Title: NCU07658 (Protein transporter sec72) in Neurospora crassa [Q7SAX4]

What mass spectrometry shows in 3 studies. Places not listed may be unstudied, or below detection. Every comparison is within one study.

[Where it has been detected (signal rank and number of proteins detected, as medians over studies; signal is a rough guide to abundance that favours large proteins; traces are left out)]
mycelium — #840 of 3600 (1 study)
cultured cells — #1600 of 3200 (2 studies, 1300 to 1900)
conidia — #2000 of 3600 (1 study)